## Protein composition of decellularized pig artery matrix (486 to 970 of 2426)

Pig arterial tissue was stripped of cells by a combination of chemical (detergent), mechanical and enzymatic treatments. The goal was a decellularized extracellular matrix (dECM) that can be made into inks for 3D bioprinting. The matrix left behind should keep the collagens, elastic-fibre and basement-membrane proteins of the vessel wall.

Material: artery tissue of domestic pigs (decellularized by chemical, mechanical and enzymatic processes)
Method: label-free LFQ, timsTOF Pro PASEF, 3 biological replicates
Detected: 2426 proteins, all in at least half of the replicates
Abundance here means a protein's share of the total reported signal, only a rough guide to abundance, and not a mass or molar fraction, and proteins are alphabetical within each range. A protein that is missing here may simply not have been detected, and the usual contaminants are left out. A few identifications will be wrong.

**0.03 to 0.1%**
Symbol	Accession	Name
A0A480JHS0	A0A480JHS0	Aldo-keto reductase family 1 member C3 isoform 1
A0A4X1UVP9	A0A4X1UVP9	Septin-9 isoform c
A0A5G2R0L8	A0A5G2R0L8	Extended synaptotagmin-1 isoform 2
ACAA2	D0G0B3	Uncharacterized protein
ACADL	P79274	Long-chain specific acyl-CoA dehydrogenase, mitochondrial
ACADSB	A0A4X1SF17	Uncharacterized protein
ALDH1L2	A0A4X1T9B0	10-formyltetrahydrofolate dehydrogenase
ANXA7	A0A4X1T3V0	Annexin
AP2B1	A0A4X1T9R2	AP complex subunit beta
ARHGEF2	B2DCZ9	Rho guanine nucleotide exchange factor 2
ARPC1B	B5APU6	Actin-related protein 2/3 complex subunit
ARPC2	F1SS01	Arp2/3 complex 34 kDa subunit
ATP1A2	D2WKD8	Sodium/potassium-transporting ATPase subunit alpha-2
ATP5F1C	A0A4X1TAF7	ATP synthase subunit gamma
BCAM	A0A5G2QRV6	Uncharacterized protein
CAPZB	A0PFK7	F-actin-capping protein subunit beta
CAT	O62839	Catalase
CCT3	A0A5G2R2Z6	T-complex protein 1 subunit gamma
CCT4	A0A4X1WBL9	T-complex protein 1 subunit delta
CCT6A	I3L9J4	T-complex protein 1 subunit zeta isoform a
CD9	A0A5G2R5C9	CD9 antigen isoform 1
CDIPT	A0A4X1TZ53	Uncharacterized protein
CDK2	A0A286ZS27	Uncharacterized protein
CFB	Q03710	Complement factor B
CFL2	Q5G6V9	Cofilin-2
CKM	Q5XLD3	Creatine kinase M-type
CLASP2	A0A287AC13	Uncharacterized protein
COL4A5	A0A287A007	Collagen IV NC1 domain-containing protein
COPG1	A0A4X1U2F6	Coatomer subunit gamma
CORO1B	F1RUX1	Coronin
CRABP1	A0A4X1UWL5	Cellular retinoic acid-binding protein 1
CRYAB	Q7M2W6	Alpha-crystallin B chain
CTNNB1	A0A4X1TR00	Uncharacterized protein
DDAH2	A0A287A5S7	Dimethylargininase
DDX17	A0A4X1VQX8	RNA helicase
DMD	I3LG08	Dystrophin
DNM2	A0A4X1VC00	Dynamin GTPase
DOCK9	A0A4X1UUE9	Uncharacterized protein
ERK2	E3UV40	Mitogen-activated protein kinase
F1S370	F1S370	Protein kinase domain-containing protein
F1S3D5	F1S3D5	Vesicular integral-membrane protein VIP36
FABP3	O02772	Fatty acid-binding protein, heart
FABP5	Q2EN74	Fatty acid binding protein 5
FSCN1	C0LZL1	Fascin
G6PD	A0A0B8RVW4	Glucose-6-phosphate 1-dehydrogenase
GBP1	W5TZE9	Guanylate binding protein 1
HSD17B10	K7GP28	Uncharacterized protein
HSD17B4	I3LEF8	Peroxisomal multifunctional enzyme type 2 isoform 2
HSP90AB1	A0A287A9T4	HATPase_c domain-containing protein
HSPA4	A0A4X1UWJ9	Heat shock 70 kDa protein 4
IKBIP	A0A4X1SQJ2	Uncharacterized protein
IMMT	A0A4X1W634	MICOS complex subunit MIC60
LDB3	A0A4X1VCY2	Uncharacterized protein
LOC100522130	A0A4X1VWX3	FAA_hydrolase domain-containing protein
LOC733637	F2Z5V6	Myosin light chain 12A
MACROH2A1	A0A287ALI7	Macro domain-containing protein
MAP1A	I3LDT2	Uncharacterized protein
METTL7A	A0A0B8RSL6	Methyltransferase like 7A
MGLL	A0A4X1TYS0	Monoglyceride lipase
MIF	P80928	Macrophage migration inhibitory factor
MMP-2	Q95JA4	72 kDa gelatinase
MYOF	A0A287BPY3	Uncharacterized protein
NPEPPS	A0A5G2RND7	Aminopeptidase
PABPC1	A0A286ZZL8	Polyadenylate-binding protein
PAWR	A0A287ARB3	Uncharacterized protein
PCMT1	P80895	Protein-L-isoaspartate(D-aspartate) O-methyltransferase
PGM1	A0A4X1TCE1	Uncharacterized protein
PLG	P06867	Plasminogen
PSMA3	A0A5G2R2Y1	Proteasome subunit alpha type
QRICH1	A0A287B6A4	Inosine-5-monophosphate dehydrogenase
RAB14	Q52NJ6	Ras-related protein Rab-14
RAB4A	A0A4X1U7E1	Uncharacterized protein
RARS1	A0A5G2RDY5	Arginine--tRNA ligase, cytoplasmic
RDX	A0A286ZNJ8	Radixin isoform 1
RPLP2	F1RYZ0	60S acidic ribosomal protein P2
RPS2	I3LJ87	40S ribosomal protein S2
RPS7	I3L5B2	40S ribosomal protein S7
SBSPON	A0A480WBM1	Somatomedin-B and thrombospondin type-1 domain-containing protein
SEC24D	F1S155	Uncharacterized protein
SMTN	F1RPD7	Calponin-homology (CH) domain-containing protein
SOD1	P04178	Superoxide dismutase [Cu-Zn]
SPARC	P20112	SPARC
SPON1	A0A4X1TLB3	F-spondin
STT3B	F1RRF2	Dolichyl-diphosphooligosaccharide--protein glycotransferase
TNC	A0A287AVF2	Tenascin
TRIM25	K9IWC7	Uncharacterized protein
TUFM	F1RFI1	Elongation factor Tu
TXNDC5	A0A287ARZ1	Uncharacterized protein
UBE2K	A0A4X1V0N7	E2 ubiquitin-conjugating enzyme
UGDH	I3LIM2	UDP-glucose 6-dehydrogenase
VAT1	I3L9V2	Synaptic vesicle membrane protein VAT-1 homolog
XPO7	A0A4X1VHB2	Importin N-terminal domain-containing protein

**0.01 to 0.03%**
Gene	Accession	Name
A0A286ZZP8	A0A286ZZP8	Signal recognition particle subunit SRP72
A0A287A905	A0A287A905	Anoctamin
A0A287AIJ3	A0A287AIJ3	Glutathione peroxidase
A0A287B5L5	A0A287B5L5	Microtubule-associated protein
A0A480HZP7	A0A480HZP7	Protein flightless-1 homolog
A0A480K104	A0A480K104	ATP-dependent 6-phosphofructokinase
A0A480KTC7	A0A480KTC7	Olfactomedin-like protein 1 isoform X1
A0A480LDB5	A0A480LDB5	Neuroblast differentiation-associated protein AHNAK isoform X1-like
A0A480T7A3	A0A480T7A3	Unconventional myosin-Ic isoform X2
A0A480T819	A0A480T819	ATP-dependent 6-phosphofructokinase
A0A480T870	A0A480T870	AP-2 complex subunit alpha
A0A480VB45	A0A480VB45	Glutathione transferase
A0A480VVV0	A0A480VVV0	C4a anaphylatoxin
A0A480Y5B4	A0A480Y5B4	Collagen alpha-1(XIV) chain isoform X2
A0A4X1SDG7	A0A4X1SDG7	Ornithine--oxo-acid aminotransferase
A0A4X1SUQ2	A0A4X1SUQ2	Huntingtin-like
A0A4X1TI48	A0A4X1TI48	Nucleolin
A0A4X1TS39	A0A4X1TS39	Spectrin alpha chain, non-erythrocytic 1
A0A4X1UB84	A0A4X1UB84	MMS19 nucleotide excision repair protein
A0A4X1UED9	A0A4X1UED9	Heat shock-related 70 kDa protein 2
A0A4X1ULA3	A0A4X1ULA3	HIT domain-containing protein
A0A4X1UM87	A0A4X1UM87	C4b-binding protein alpha chain isoform X1
A0A4X1V417	A0A4X1V417	Ankyrin-2
A0A4X1VJV2	A0A4X1VJV2	DCC-interacting protein 13-alpha
A0A4X1VSB6	A0A4X1VSB6	26S proteasome regulatory subunit 6A
A0A4X1VUN3	A0A4X1VUN3	Microtubule-actin cross-linking factor 1
A0A5G2QNY6	A0A5G2QNY6	Beta-centractin
A0A5G2RIM4	A0A5G2RIM4	Tubulin beta chain
A1BG	A0A286ZUY9	Alpha-1B-glycoprotein
AARS1	F1S431	Alanine--tRNA ligase
ACAD8	A0A4X1V575	Uncharacterized protein
ACADVL	A0A4X1V0V7	Uncharacterized protein
ACBD3	I3LPF1	Uncharacterized protein
ACO1	A0A4X1UMC0	Citrate hydro-lyase
ACOT4	A0A286ZVQ0	Uncharacterized protein
ACOX1	A0A287A7S9	Acyl-coenzyme A oxidase
ACTR10	I3LHK5	Actin-related protein 10
ACY1	P37111	Aminoacylase-1
ADD3	A0A4X1TIC1	Uncharacterized protein
ADIPOQ	A0A287AHI7	C1q domain-containing protein
AEBP1	A0A287BAM1	AE binding protein
AGL	F1S557	4-alpha-glucanotransferase
AK1	P00571	Adenylate kinase isoenzyme 1
AKR7A2	A0A5G2R0M9	Aldo_ket_red domain-containing protein
ALCAM	A0A4X1SHK3	Activated leukocyte cell adhesion molecule
ALDH2	Q2XQV4	Aldehyde dehydrogenase, mitochondrial
ALDH3A2	A0A287BBJ7	Aldedh domain-containing protein
ALDH6A1	A0A5G2RA17	Aldedh domain-containing protein
ALDH9A1	Q29228	4-trimethylaminobutyraldehyde dehydrogenase
AP1M1	A0A287AHA6	AP-1 complex subunit mu-1
AP2M1	A0A4X1USU8	AP-2 complex subunit mu
AP3M1	F1SU34	AP-3 complex subunit mu-1
APCS	O19063	Serum amyloid P-component
APEH	P19205	Acylamino-acid-releasing enzyme
APEX1	B6VAP9	DNA-(apurinic or apyrimidinic site) endonuclease
APMAP	A0A4X1V4F0	Adipocyte plasma membrane-associated protein
ARHGAP1	A0A5G2QDJ1	Uncharacterized protein
ARL8A	A0A4X1SDU0	Uncharacterized protein
ARPC1A	F1REX9	Actin-related protein 2/3 complex subunit
ARPC5	B5APV0	Actin-related protein 2/3 complex subunit 5
ASNA1	A0A4X1U030	ArsA/GET3 Anion-transporting ATPase-like domain-containing protein
ASPH	A0A4X1UZ39	TPR_REGION domain-containing protein
ATP5MF	Q95339	ATP synthase F(0) complex subunit f, mitochondrial
ATP5MG	A0A4X1SSJ6	ATP synthase subunit
ATP5PB	A0A5G2RAC9	ATP synthase F(0) complex subunit B1, mitochondrial
ATP6V1A	Q29048	V-type proton ATPase catalytic subunit A
B2M	Q07717	Beta-2-microglobulin
BCAT2	F1RL81	Branched-chain-amino-acid transaminase
BDH1	F1SQX8	D-beta-hydroxybutyrate dehydrogenase, mitochondrial
BLMH	F1RN71	Bleomycin hydrolase
BPNT1	A0A4X1TPE0	Uncharacterized protein
C1QBP	A0A286ZUP1	Complement component 1 Q subcomponent-binding protein, mitochondrial
C1QC	A0A286ZSJ7	Complement C1q subcomponent subunit C
C5	A0A4X1UTA6	Complement C5a anaphylatoxin
CABP1	A0A4X1T6S1	Malectin domain-containing protein
CAMK2D	Q95266	Calcium/calmodulin-dependent protein kinase type II subunit delta
CAPN1	P35750	Calpain-1 catalytic subunit
CAPNS1	P04574	Calpain small subunit 1
CAPZA1	A0PFK5	F-actin-capping protein subunit alpha-1
CASP3	Q95ND5	Caspase-3
CAST	A0A4X1TI37	Calpain inhibitor
CAV2	Q2QLE2	Caveolin-2
CAVIN2	I3LDR9	Uncharacterized protein
CBX1	F1RWH1	Uncharacterized protein
CCT2	A0A4X1VWT0	CCT-beta
CDC42	Q007T2	Cell division control protein 42 homolog
CDH13	A0A4X1T2W2	Cadherin-13
CDS2	I3LAQ3	Phosphatidate cytidylyltransferase
CFH	K7GLV1	Complement factor H isoform a
CNN2	Q08094	Calponin-2
CNRIP1	A0A5G2QNN7	CB1 cannabinoid receptor-interacting protein 1
COPA	F1RJX8	Coatomer subunit alpha
COPS3	A0A4X1SRI9	COP9 signalosome complex subunit 3
CORO1A	A0A480QHS7	Coronin
CPNE1	F1S4V8	Uncharacterized protein
CPNE3	A0A4X1UBQ4	Uncharacterized protein
CPT2	A0A4X1WAT7	Carn_acyltransf domain-containing protein
CRP	O19062	C-reactive protein
CRYL1	Q8SQ26	Lambda-crystallin homolog
CS	P00889	Citrate synthase, mitochondrial
CSE1L	I3L918	Chromosome segregation 1-like protein
CSPG4	A0A4X1TQ95	Uncharacterized protein
CSRP2	A0A5G2QYU2	Uncharacterized protein
CTNNA1	F1RGJ2	Uncharacterized protein
CTSD	P00795	Cathepsin D
CYFIP1	M3V7Z1	Cytoplasmic FMR1-interacting protein
DAD1	Q29036	Dolichyl-diphosphooligosaccharide--protein glycosyltransferase subunit DAD1
DAG1	Q29243	Dystroglycan 1
DARS1	A0A4X1SXB7	Aspartate--tRNA ligase, cytoplasmic
DAZAP1	A0A4X1VTJ5	Uncharacterized protein
DCN	Q9XSD9	Decorin
DDB1	A0A4X1VLC3	DNA damage-binding protein 1
DDX1	M3TYC8	ATP-dependent RNA helicase DDX1
DDX39B	Q29024	Spliceosome RNA helicase DDX39B
DDX6	A0A287A5V9	RNA helicase
DENND2A	A0A286ZVQ4	DENN domain-containing protein 2A isoform a
DLAT	K9IW70	Acetyltransferase component of pyruvate dehydrogenase complex
DNPEP	F1SR76	Uncharacterized protein
DTNA	A0A4X1VGI4	ZZ-type domain-containing protein
DUSP3	A0A480UG54	Dual specificity protein phosphatase
DYNC1LI2	A0A5G2QHF0	Dynein light intermediate chain
Eci1	M9TGS8	Mitochondrial delta3,delta2-dienoyl-CoA isomerase
EEF1B	P29412	Elongation factor 1-beta
EHD4	I3LDA5	EH domain-containing protein 4
EIF2S1	A0A287A096	Eukaryotic translation initiation factor 2 subunit 1
EIF3A	A0A4X1SVS4	Eukaryotic translation initiation factor 3 subunit A
EIF3E	A0A4X1TGU9	Eukaryotic translation initiation factor 3 subunit E
EIF3F	A0A481AZT3	Eukaryotic translation initiation factor 3 subunit F
EIF3M	A0A5G2QQK9	Eukaryotic translation initiation factor 3 subunit M
EIF4A1	A0A287A8V1	RNA helicase
EIF4A3	A6M931	Eukaryotic initiation factor 4A-III
EIF6	I3L8I5	Eukaryotic translation initiation factor 6
ELAVL1	D3K5N7	ELAV-like protein
EPRS1	F1S9K5	Glutamyl-tRNA synthetase
ERH	F2Z5J5	Enhancer of rudimentary homolog
ERLIN2	A0A4X1VVT9	PHB domain-containing protein
ERO1A	B6CVD7	ERO1-like protein alpha
ERP44	A0A287B4Y1	Thioredoxin domain-containing protein
ESD	Q9GJT2	S-formylglutathione hydrolase
ETF1	A0A4X1V8F0	Eukaryotic peptide chain release factor subunit 1
ETFA	A0A4X1TVG3	Electron transfer flavoprotein subunit alpha
EXOC5	A0A5G2QF37	Exocyst complex component 5
EZR	F1SB42	FERM domain-containing protein
F1RKW8	F1RKW8	PCI domain-containing protein
F9	P16293	Coagulation factor IX
FARSA	F1SD97	Phenylalanine--tRNA ligase
FARSB	A0A5G2QCB3	Phenylalanyl-tRNA synthetase beta subunit
FASN	A5YV76	3-hydroxyacyl-[acyl-carrier-protein] dehydratase
FBLN2	A0A5G2RB13	Uncharacterized protein
FBP1	P00636	Fructose-1,6-bisphosphatase 1
FCN2	Q29041	Ficolin-2
FDPS	D0G6X4	Uncharacterized protein
FECH	F1S1X4	Ferrochelatase
FH	P10173	Fumarate hydratase, mitochondrial
FILIP1L	A0A287AM29	Uncharacterized protein
FLNB	A0A4X1VIJ8	Uncharacterized protein
FXR1	A0A5G2QDJ5	Agenet-like domain-containing protein
G3BP2	A0A4X1T2E1	Uncharacterized protein
GALK1	F1RVY7	Galactokinase
GGCX	A0A4X1W687	HTTM domain-containing protein
GLO1	I3LDM7	Lactoylglutathione lyase
GNAI3	A0A5G2R5X2	Uncharacterized protein
GNAQ	Q2PKF4	Guanine nucleotide-binding protein G(q) subunit alpha
GNAS	A0A4X1UWE8	Guanine nucleotide-binding protein G(s) subunit alpha
GNPDA2	A0A4X1UI84	Glucosamine-6-phosphate isomerase
GORASP2	A0A5G2QDE7	GRASP55_65 domain-containing protein
GOT1	P00503	Aspartate aminotransferase, cytoplasmic
GPD1L	A0A4X1UF23	Glycerol-3-phosphate dehydrogenase
GPD2	A0A287ANK5	Glycerol-3-phosphate dehydrogenase, mitochondrial
GPX1	Q8MJ14	Glutathione peroxidase 1
GPX7	A0A287A2G6	Glutathione peroxidase
GSPT1	A0A287AMP7	Tr-type G domain-containing protein
GSS	A0A286ZRS0	Glutathione synthetase
HADH	P00348	Hydroxyacyl-coenzyme A dehydrogenase, mitochondrial
HADHA	B2ZF49	Enoyl-CoA hydratase
HADHB	A0A4X1TQJ8	Uncharacterized protein
HDGF	F1RHJ2	PWWP domain-containing protein
HIBADH	A0A0B8S072	3-hydroxyisobutyrate dehydrogenase, mitochondrial
HIP1	A0A0B8RZH9	Uncharacterized protein
HNRNPA0	A0A5G2QSH2	Uncharacterized protein
HNRNPC	A0A4X1UY66	RRM domain-containing protein
HNRNPDL	A0A4X1TF22	Uncharacterized protein
HNRNPF	A0A4X1U5S3	Uncharacterized protein
HNRNPH3	A0A5K1TZB6	Uncharacterized protein
HP	Q8SPS7	Haptoglobin
HRG	A0A481B9A6	Uncharacterized protein
HSD17B12	A0A4X1SI12	Hydroxysteroid (17-beta) dehydrogenase 12
HSDL2	A0A5G2R8L9	SCP2 domain-containing protein
I3LUR1	I3LUR1	Heterogeneous nuclear ribonucleoprotein U-like protein 2
IDH1	A0A4X1UYH8	Isocitrate dehydrogenase
IDH3A	A0A286ZQY6	Isocitrate dehydrogenase
IDH3G	A0A287AQS0	Isocitrate dehydrogenase
IGBP1	K7GQ35	Uncharacterized protein
IGFBP7	F1RVH7	Uncharacterized protein
IGHA	K7ZRK0	IgA heavy chian constant region
ITGA1	A0A5G2R836	VWFA domain-containing protein
ITGA9	A0A4X1U156	Uncharacterized protein
ITIH4	P79263	Inter-alpha-trypsin inhibitor heavy chain H4
KNG1	A0A4X1UGH1	Uncharacterized protein
KPNB1	F1RWJ5	Importin subunit beta-1
LANCL2	A0A287A9G0	LanC-like protein 2
LARS1	A0A5G2R6F2	Leucyl-tRNA synthetase
LASP1	M3VJZ7	LIM and SH3 domain protein 1
LGALS3BP	A0A4X1UK20	Galectin-3-binding protein
LIMS2	A0A286ZJB0	LIM and senescent cell antigen-like-containing domain protein
LMAN1	A0A4X1TKG0	L-type lectin-like domain-containing protein
LMNB2	A0A4X1VTJ1	Uncharacterized protein
LOC100155195	A0A4X1U4M0	GB1/RHD3-type G domain-containing protein
LOC100626015	A0A286ZXQ5	SpaA domain-containing protein
LOC100738684	A0A286ZJU5	Malignant T-cell-amplified sequence
LOC100739365	A0A287AYP1	Nipsnap homolog 3B
LOC106504545	F1SCC9	SERPIN domain-containing protein
LOC110262272	A0A4X1WD54	40S ribosomal protein S27
LRRC59	I3L995	Uncharacterized protein
LTBP1	A0A4X1T7I8	Uncharacterized protein
LZTFL1	A0A4X1T8S2	Leucine zipper transcription factor-like protein 1
MAGOH	A0A4X1WAU1	Uncharacterized protein
MAPK3	A0A5G2QKL2	Mitogen-activated protein kinase
MCCC2	A0A4X1UH87	Uncharacterized protein
ME1	Q29558	NADP-dependent malic enzyme
MGP	Q8MJ39	Matrix Gla protein
MPI	A0A287BNZ5	Mannose-6-phosphate isomerase
MPRIP	M3V857	Myosin phosphatase Rho interacting protein
MTCH2	A0A4X1VS95	Uncharacterized protein
MTHFD1	A0A4X1UGU0	C-1-tetrahydrofolate synthase, cytoplasmic
MVP	A0A4X1TW99	Major vault protein
MYO1D	A0A4X1TDZ9	Uncharacterized protein
MYO1E	A0A5G2QRJ2	Uncharacterized protein
NANS	D0G780	N-acetylneuraminic acid synthase
NAPA	A0A5G2QQW2	Alpha-soluble NSF attachment protein
NARS1	A0A4X1U5K8	Asparagine--tRNA ligase
NAXE	Q0PIT9	NAD(P)H-hydrate epimerase
NCKAP1	A0A287AAK8	Uncharacterized protein
NDUFA11	I3LGM4	Complex I-B14.7
NDUFA4	A1XQS3	Mitochondrial NDUFA4
NDUFS2	A0A4X1VKC6	Complex I-49kD
NDUFV3	A0A4X1TCA7	Complex I-9kD
NFIC	A0A4X1VSP7	Nuclear factor 1
NME1	A0A4X1V8M9	Nucleoside diphosphate kinase
NNT	K9IW80	Proton-translocating NAD(P)(+) transhydrogenase
NT5E	K7GSR6	Ecto-5-nucleotidase
NUDT3	A0A5G2QEC7	S10_plectin domain-containing protein
NUMA1	A0A287BP49	Uncharacterized protein
NUP160	F1SIF8	Uncharacterized protein
NUTF2	A0A4X1UDL5	Nuclear transport factor 2
OGDH	A0A4X1UBK0	Transket_pyr domain-containing protein
OXCT1	Q29551	Succinyl-CoA:3-ketoacid coenzyme A transferase 1, mitochondrial
PA2G4	A0A0B8RZA9	Peptidase_M24 domain-containing protein
PACSIN2	A0A287BR41	Uncharacterized protein
PAFAH1B2	A0A4X1SYQ6	SGNH_hydro domain-containing protein
PBXIP1	A0A287BL58	Pre-B-cell leukemia transcription factor-interacting protein 1 isoform 1
PCOLCE	I3LEE6	Procollagen C-endopeptidase enhancer 1
PDCD4	A0A4X1TC51	Programmed cell death protein 4
PDCD6	A0A4X1THL0	Uncharacterized protein
PDCD6IP	A0A4X1U723	BRO1 domain-containing protein
PDHA1	P29804	Pyruvate dehydrogenase E1 component subunit alpha, somatic form, mitochondrial
PDK1	A0A5G2R0Y7	Protein-serine/threonine kinase
PDK3	A0A5G2RN29	Protein-serine/threonine kinase
PDLIM2	T1RTT4	Uncharacterized protein
PEA15	A0A287AGA5	15 kDa phosphoprotein enriched in astrocytes
PEF1	A0A287AG15	Uncharacterized protein
PEPD	A0A5G2QCI8	AMP_N domain-containing protein
PFMK	A0A286ZU66	Muscle 6-phosphofructokinase
PFN2	A0A5G2QQU9	Profilin
PGRMC2	A9LM01	Membrane-associated progesterone receptor component 2
PHB	F2Z543	Prohibitin
PLIN4	F1S7K4	Perilipin-4
PLXDC1	F1RWK7	Uncharacterized protein
PODN	A0A4X1WCB0	LRRNT domain-containing protein
POGLUT3	A0A5G2QVD9	CAP10 domain-containing protein
PPA1	A0A5G2QKC9	Inorganic diphosphatase
PPT1	A0A4X1VTR6	Palmitoyl-protein hydrolase 1
PREP	P23687	Prolyl endopeptidase
PRKAR2A	C1PIG4	cAMP-dependent protein kinase regulatory subunit type II alpha
PRMT1	A0A1P8NW34	Protein arginine methyltransferase 1 isoform 1
PRORP	F2Z5N0	Proteasome subunit alpha type
PSMA4	A0A4X1UWZ6	Proteasome endopeptidase complex
PSMA5	F2Z5K2	Proteasome subunit alpha type-5
PSMA7	A0A4X1UXP5	Proteasome subunit alpha type
PSMB4	Q29384	Proteasome subunit beta type-4
PSMB5	A0A4X1V3T5	Proteasome subunit beta
PSMC1	F2Z5J1	26S protease regulatory subunit 4
PSMC2	A0A4X1VCL1	26S proteasome AAA-ATPase subunit RPT1
PSMC4	A0A4X1SRU3	26S proteasome AAA-ATPase subunit RPT3
PSMC5	P62197	26S proteasome regulatory subunit 8
PSMD1	A0A5G2QUG8	26S proteasome non-ATPase regulatory subunit 1
PSMD12	A0A4X1SWJ9	PCI domain-containing protein
PSMD13	A0A4X1VZI2	26S proteasome non-ATPase regulatory subunit 13
PSMD5	A0A4X1USX1	26S proteasome non-ATPase regulatory subunit 5
PSMD6	F1SGF1	26S proteasome non-ATPase regulatory subunit 6
PTGES3	F1SL99	CS domain-containing protein
PTK2B	F1RJS6	Non-specific protein-tyrosine kinase
PXN	A0A287BTJ4	Uncharacterized protein
PYCR1	A0A5G2QE95	Pyrroline-5-carboxylate reductase
PYCR3	A0A4X1UVS0	Pyrroline-5-carboxylate reductase
PYGL	A0A5G2RC42	Alpha-1,4 glucan phosphorylase
PYGM	A0A286ZMZ9	Alpha-1,4 glucan phosphorylase
QARS1	M3TYW5	Glutaminyl-tRNA synthetase
QDPR	Q8MJ30	Dihydropteridine reductase
RAB11A	Q52NJ1	Ras-related protein Rab-11A
RAB21	A0A4X1W0W9	Ras-related protein Rab-21
RAB5C	A0A4X1U6G7	Uncharacterized protein
RBFOX2	A0A286ZL66	RRM domain-containing protein
RCN1	F1SGP8	Reticulocalbin-1
RIGI	Q9GLV6	Antiviral innate immune response receptor RIG-I
RIPK3	F1SGQ6	Receptor-interacting serine/threonine kinase 3
RO60	A0A287B6J4	TROVE domain-containing protein
ROCK2	M3TYT0	Rho-associated protein kinase 2
RPE	A0A286ZQY9	Ribulose-phosphate 3-epimerase
RPL10	Q29195	Large ribosomal subunit protein uL16
RPL12	A0A4X1U700	60S ribosomal protein L12
RPL15	P79324	Large ribosomal subunit protein eL15
RPL17-C18orf32	A0A287B386	60S ribosomal protein L17
RPL18	Q95342	Large ribosomal subunit protein eL18
RPL28	A0A287AAH8	60S ribosomal protein L28
RPL3	Q29293	Large ribosomal subunit protein uL3
RPL30	A0A4X1TXJ8	60S ribosomal protein L30
RPL5	B0FWK5	Ribosomal_L18_c domain-containing protein
RPL6	Q2YGT9	Large ribosomal subunit protein eL6
RPL7	A0A4X1UMY7	Uncharacterized protein
RPL7A	Q29375	Large ribosomal subunit protein eL8
RPS16	Q29201	Small ribosomal subunit protein uS9
RPS3A	A0A4X1SKC4	40S ribosomal protein S3a
RPS6	F2Z5Q6	40S ribosomal protein S6
RPS9	Q29197	Small ribosomal subunit protein uS4
RRBP1	A0A4X1UX85	Rib_recp_KP_reg domain-containing protein
RTCB	Q19PY3	RNA-splicing ligase RtcB homolog
RUVBL1	F1SPF6	RuvB-like helicase
S100A10	P04163	Protein S100-A10
SARS1	F1S5Z3	Seryl-tRNA synthetase
SART1	A0A5G2QY31	Uncharacterized protein
SART3	I3LQ20	Uncharacterized protein
SDHB	Q007T0	Succinate dehydrogenase [ubiquinone] iron-sulfur subunit, mitochondrial
SEC31A	A0A4X1TIM3	WD_REPEATS_REGION domain-containing protein
SEPTIN11	A0A287AIN9	Septin-type G domain-containing protein
SEPTIN5	A0A173G6H0	Septin-5
SERPINB1	P80229	Leukocyte elastase inhibitor
SERPINC1	A0A5G2QUE0	Antithrombin-III
SF3B3	I3LSJ4	Splicing factor 3B subunit 3
SFXN3	A0A4X1TX84	Uncharacterized protein
SGTA	F1S8G6	Uncharacterized protein
SH3BGRL	F1S1R4	SH3 domain-binding glutamic acid-rich-like protein
SH3GL1	A0A4X1VR96	BAR domain-containing protein
SHMT2	A0A5G2R9A2	Serine hydroxymethyltransferase
SLA-2	A0A0N9K0S0	MHC class I antigen
SLC25A11	F1RFX9	Mitochondrial 2-oxoglutarate/malate carrier protein
SLC25A12	A0A5G2QQF8	Uncharacterized protein
SLC25A6	Q6QRN9	ADP/ATP translocase 3
SND1	F1SML4	Staphylococcal nuclease domain-containing protein
SNRNP200	K9J4V0	Protogenin isoform X1
SNTB2	I3LDU9	Beta-2-syntrophin
SOD2	A0A5G2RDT4	Superoxide dismutase
SOD3	I3LUD1	Superoxide dismutase
SPCS3	A0A4X1VYW9	Signal peptidase complex subunit 3
SPTA1	A0A5G2QIC5	Uncharacterized protein
SQOR	F1SN58	Sulfide:quinone oxidoreductase, mitochondrial
SRC	F1SEK8	Tyrosine-protein kinase
SRPRB	A0A4X1TV68	Signal recognition particle receptor subunit beta
SRPX	A0A5G2QHA9	Uncharacterized protein
ST13	A0A287B8B1	TPR_REGION domain-containing protein
STAT3	Q19S50	Signal transducer and activator of transcription 3
STOML2	A0A4X1VYS2	PHB domain-containing protein
STOM_tv1	K9J6J2	Erythrocyte band 7 integral membrane protein isoform a
STRAP	A0A4X1VAU7	Uncharacterized protein
STT3A	A0A4X1VH69	Dolichyl-diphosphooligosaccharide--protein glycotransferase
SUCLG1	O19069	Succinate--CoA ligase [ADP/GDP-forming] subunit alpha, mitochondrial
SURF4	A0A5G2R873	Surfeit locus protein 4
SYNCRIP	A0A4X1VIP2	Uncharacterized protein
SYPL1	A0A4X1V840	MARVEL domain-containing protein
TAP2	F1RQ21	Transporter associated with antigen processing 2
TCP1	A0A4X1VW06	CCT-alpha
TFG	I3LNI2	Protein TFG isoform X1
TLN2	A0A5G2RJK9	Uncharacterized protein
TMED2	F2Z501	GOLD domain-containing protein
TMED7	A0A4X1U186	GOLD domain-containing protein
TMEM109	F1RIA7	Transmembrane protein 109
TPM4	A0A5G2RIZ8	Tropomyosin alpha-4 chain
TPPP3	A0A4X1UK58	Tubulin polymerization-promoting protein family member 3
TRA2B	A0A5G2QFH4	RRM domain-containing protein
TRIM28	A0A4X1W3I5	Uncharacterized protein
TRIP10	F1SCM9	Uncharacterized protein
TST	F1SKL2	Sulfurtransferase
TUBB6	A0A4X1VU50	Tubulin beta chain
U2AF2	A0A4X1TZD3	U2 snRNP auxiliary factor large subunit
UBE2V1	A0A4X1UIL1	Uncharacterized protein
UGGT2	A0A4X1UWP1	Uncharacterized protein
USP5	A0A5G2R3H5	Ubiquitin carboxyl-terminal hydrolase
USP7	A0A4X1VSG3	Ubiquitin carboxyl-terminal hydrolase 7
VPS26A	A0A4X1TL00	Uncharacterized protein
VPS35	I3LBB2	Vacuolar protein sorting-associated protein 35
WARS1	K9IVV5	Tryptophan--tRNA ligase, cytoplasmic
WDR82	F2Z5U3	WD_REPEATS_REGION domain-containing protein
XPO5	F1RRJ4	Importin N-terminal domain-containing protein